Tektin-4 (TEKT4) in Homo sapiens

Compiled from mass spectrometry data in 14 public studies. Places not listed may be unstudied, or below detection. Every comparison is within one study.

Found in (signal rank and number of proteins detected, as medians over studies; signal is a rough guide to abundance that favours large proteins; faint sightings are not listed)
sperm — no. 160 of 2600 (9 studies, middle half 120 to 170)
bronchoalveolar lavage fluid — no. 750 of 4600 (1 study)
nasal epithelium ALI culture (Homo sapiens with Severe acute respiratory syndrome coronavirus 2) — no. 920 of 4300 (1 study)
nasal epithelium ALI culture — no. 930 of 4300 (1 study)
small airway — no. 890 of 2600 (1 study)
lung airway cells — no. 910 of 1500 (1 study)
honeycomb cyst airway — no. 1500 of 3500 (1 study)
semen — no. 1200 of 1800 (1 study)

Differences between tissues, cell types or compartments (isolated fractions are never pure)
FOXJ1-positive vs FOXJ1-negative epithelium [laser-microdissected epithelial cells from human fallopian tube lesions and high-grade serous carcinoma]: 1.9× higher (n=25)